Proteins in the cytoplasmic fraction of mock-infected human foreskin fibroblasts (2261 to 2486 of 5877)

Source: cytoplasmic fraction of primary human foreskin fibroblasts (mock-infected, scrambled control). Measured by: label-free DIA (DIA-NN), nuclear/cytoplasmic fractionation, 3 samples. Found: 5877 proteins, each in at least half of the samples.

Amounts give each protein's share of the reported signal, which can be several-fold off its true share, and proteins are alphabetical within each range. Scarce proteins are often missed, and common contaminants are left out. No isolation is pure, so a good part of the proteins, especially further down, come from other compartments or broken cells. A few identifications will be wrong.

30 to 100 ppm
- AASDHPPT; known location: cytoplasm and cytosol
- ABCF3
- ABRAXAS2; known location: cytoplasm and nucleus
- AFAP1; known location: cytoplasm and cytoskeleton
- AGL; known location: cytoplasm
- AGO2; known location: cytoplasm and p-body
- AGPS; known location: peroxisome
- ALG1; known location: endoplasmic reticulum
- ALYREF; known location: nucleus and cytoplasm
- ANAPC1
- ANO10; known location: cell membrane
- ANTXR1; known location: cell membrane and cell projection
- ASL
- ASPSCR1; known location: endomembrane system and endoplasmic reticulum
- ATP2C1; known location: Golgi
- ATPAF1; known location: mitochondrion
- BIN1; known location: nucleus and cytoplasm
- BPGM
- BPNT2; known location: Golgi
- BTAF1; known location: nucleus
- CAB39; known location: cytoplasm
- CBX3; known location: nucleus
- CCDC50; known location: cytoplasm
- CCN1; known location: secreted
- CDK5RAP3; known location: endoplasmic reticulum and cytoplasm
- CERT1; known location: cytoplasm and Golgi
- CIAPIN1; known location: cytoplasm and nucleus
- CLINT1; known location: cytoplasm and perinuclear region
- CLPX; known location: mitochondrion
- CLUH; known location: cytoplasm and cytoplasmic granule
- CNOT2; known location: cytoplasm and nucleus
- COG4; known location: cytoplasm and cytosol
- COL5A2; known location: secreted and extracellular space
- COMMD1; known location: nucleus and cytoplasm
- COX7B; known location: mitochondrion
- CPD; known location: cell membrane
- CPNE2; known location: cytoplasm and nucleus
- CPS1; known location: mitochondrion and nucleus
- CUL1
- CUL3; known location: nucleus and Golgi
- CYRIB; known location: membrane and mitochondrion
- CYTH3; known location: cytoplasm and cytosol
- DAP
- DCPS; known location: cytoplasm and nucleus
- DDR2; known location: cell membrane
- DENND10; known location: late endosome
- DFFA; known location: cytoplasm
- DHX29; known location: cytoplasm
- DIAPH1; known location: cell membrane and cell projection
- DIP2B; known location: cell projection and dendrite
- DNAJC11; known location: mitochondrion
- DNAJC7; known location: cytoplasm and nucleus
- DNM1; known location: cell membrane and membrane
- DOCK7; known location: cell projection and axon
- DPP9; known location: cytoplasm and cytosol
- EFTUD2; known location: nucleus
- EHHADH; known location: peroxisome
- EIF2B4; known location: cytoplasm and cytosol
- EIF3C; known location: cytoplasm
- ELMO2; known location: cytoplasm and cytosol
- ELP3; known location: cytoplasm and nucleus
- EML1; known location: cytoplasm and perinuclear region
- ENSA; known location: cytoplasm
- ERAP2; known location: endoplasmic reticulum
- ERCC2; known location: nucleus and cytoplasm
- ERG28; known location: endoplasmic reticulum
- ERGIC2; known location: endoplasmic reticulum and Golgi
- ETFDH; known location: mitochondrion
- FAF1; known location: nucleus
- FAHD1; known location: mitochondrion and cytoplasm
- FARP1; known location: cell membrane and synapse
- FBXL8
- FKBP14; known location: endoplasmic reticulum
- GABARAPL2; known location: cytoplasmic vesicle and autophagosome
- GGCX; known location: endoplasmic reticulum
- GNB1
- GTF2B; known location: nucleus and chromosome
- GTF2F2; known location: nucleus
- H2AZ1/H2AZ2; known location: nucleus and chromosome
- HCFC1; known location: cytoplasm and nucleus
- HDGFL2; known location: nucleus and cytoplasm
- HEATR3
- HNRNPL; known location: nucleus and nucleoplasm
- HPCAL1; known location: membrane
- HSD17B11; known location: endoplasmic reticulum and lipid droplet
- HSDL1; known location: mitochondrion
- HSPBP1
- IDH3B; known location: mitochondrion
- IFI35; known location: cytoplasm and nucleus
- IMMT; known location: mitochondrion
- KDELR1; known location: Golgi and cytoplasmic vesicle
- KDELR3; known location: endoplasmic reticulum and Golgi
- KIF13A; known location: cytoplasm and cytoskeleton
- LBR; known location: nucleus and endoplasmic reticulum
- LGALS3BP; known location: secreted and extracellular space
- LHPP; known location: cytoplasm and nucleus
- LIPA; known location: lysosome
- LNPEP; known location: cell membrane and secreted
- LOXL2; known location: secreted and extracellular space
- LRRFIP1; known location: nucleus and cytoplasm
- LSM6; known location: cytoplasm and nucleus
- LTN1; known location: cytoplasm and cytosol
- LUM; known location: secreted and extracellular space
- LYAR; known location: nucleus and nucleolus
- MARCKSL1; known location: cytoplasm and cytoskeleton
- MCM6; known location: nucleus and chromosome
- METAP1; known location: cytoplasm
- MFGE8; known location: membrane and secreted
- MGAT2; known location: Golgi
- MICAL2; known location: nucleus and cytoplasm
- MOB2; known location: nucleus and cytoplasm
- MOB4; known location: cytoplasm and perinuclear region
- MORF4L2; known location: nucleus
- MPC1; known location: mitochondrion
- MRPL39; known location: mitochondrion
- MRPS16; known location: mitochondrion
- MRPS18A; known location: mitochondrion
- MRPS27; known location: cytoplasm and mitochondrion
- MT-ND4; known location: mitochondrion
- MYO10; known location: cytoplasm and cytosol
- NAB2; known location: nucleus
- NCAPD2; known location: nucleus and cytoplasm
- NCDN; known location: cytoplasm and cytosol
- NDRG1; known location: cytoplasm and cytosol
- NDUFA6; known location: mitochondrion
- NDUFAF2; known location: mitochondrion
- NDUFB3; known location: mitochondrion
- NECAP1; known location: cytoplasmic vesicle and clathrin-coated vesicle membrane
- NECTIN2; known location: cell membrane
- NEMF; known location: cytoplasm and cytosol
- NFKB1; known location: cytoplasm and nucleus
- NIBAN1; known location: cytoplasm and membrane
- NLN; known location: mitochondrion and cytoplasm
- NOA1; known location: mitochondrion
- NRBP1; known location: cytoplasm and cell cortex
- NUBP1; known location: cytoplasm and nucleus
- OCRL; known location: cytoplasmic vesicle and phagosome membrane
- PAPSS1
- PCBD1; known location: cytoplasm and nucleus
- PFDN5; known location: nucleus and cytoplasm
- PITPNA; known location: cytoplasm and nucleus
- PLCB3; known location: cytoplasm and membrane
- PNPO
- POLR1G; known location: nucleus and nucleolus
- POLR2C; known location: nucleus
- PPAT
- PPFIBP1; known location: cytoplasm and cell cortex
- PPIL4; known location: nucleus
- PPP1R12C; known location: cytoplasm and cytoskeleton
- PPP6R3; known location: cytoplasm and nucleus
- PSIP1; known location: nucleus
- PSMG1; known location: cytoplasm and endoplasmic reticulum
- PYCARD; known location: cytoplasm and inflammasome
- QKI; known location: nucleus and cytoplasm
- QNG1
- QSOX2; known location: membrane and secreted
- RALGAPA1; known location: cytoplasm and nucleus
- RCN2; known location: endoplasmic reticulum
- RELCH; known location: recycling endosome and Golgi
- RILPL1; known location: cytoplasm and cytosol
- RPL37A; known location: cytoplasm
- RUFY1; known location: early endosome membrane
- SCAMP2; known location: Golgi and recycling endosome membrane
- SELENOF; known location: endoplasmic reticulum
- SEMA7A; known location: cell membrane
- SEPTIN10; known location: cytoplasm and cytoskeleton
- SESN2; known location: cytoplasm
- SF3A1; known location: nucleus
- SGTB
- SH3GLB2; known location: cytoplasm
- SH3PXD2A; known location: cytoplasm and cell projection
- SHPK; known location: cytoplasm
- SLC44A2; known location: cell membrane and mitochondrion
- SMARCA1; known location: nucleus and chromosome
- SMS
- SNAP29; known location: cytoplasm and Golgi
- SPNS1; known location: lysosome and mitochondrion
- SRR
- SRSF10; known location: nucleus and cytoplasm
- STARD3NL; known location: late endosome membrane
- STK10; known location: cell membrane
- STK24; known location: cytoplasm and nucleus
- STK26/STK24; known location: cytoplasm and Golgi
- STRN; known location: cytoplasm and membrane
- STUB1; known location: cytoplasm and nucleus
- STXBP1; known location: cytoplasm and cytosol
- SUMO1; known location: nucleus and cytoplasm
- SUPV3L1; known location: nucleus and mitochondrion
- SYVN1; known location: endoplasmic reticulum
- TBCEL; known location: cytoplasm and cytoskeleton
- TFAM; known location: mitochondrion
- THUMPD1
- TIMM50; known location: mitochondrion and nucleus
- TMEM11; known location: mitochondrion
- TMEM192; known location: lysosome and late endosome
- TNPO2; known location: cytoplasm and nucleus
- TOM1L2
- TOMM40; known location: mitochondrion
- TOR1A; known location: endoplasmic reticulum and nucleus
- TRA2A; known location: nucleus
- TRADD; known location: nucleus and cytoplasm
- TRANK1
- TRIM32; known location: cytoplasm and mitochondrion
- TRIP13
- TRMT6; known location: nucleus
- TSR1; known location: nucleus and nucleolus
- TST; known location: mitochondrion
- TTC9C
- UACA; known location: nucleus and cytoplasm
- UBAP1; known location: cytoplasm and cytosol
- UBE2Q1; known location: nucleus and cell projection
- UBE3C
- VBP1; known location: cytoplasm and nucleus
- VKORC1L1; known location: endoplasmic reticulum
- VPS13C; known location: mitochondrion and lipid droplet
- VTI1B; known location: early endosome membrane and late endosome membrane
- WDR13; known location: nucleus
- WDR44; known location: cytoplasm and cytosol
- WIPI2; known location: preautophagosomal structure membrane
- XPO7; known location: cytoplasm and nucleus
- YIPF3; known location: cell membrane and cytoplasm
- YIPF5; known location: endoplasmic reticulum and Golgi
- YME1L1; known location: mitochondrion
- ZNF638; known location: nucleus
- ZPR1; known location: nucleus and nucleolus
- ZW10; known location: cytoplasm and endoplasmic reticulum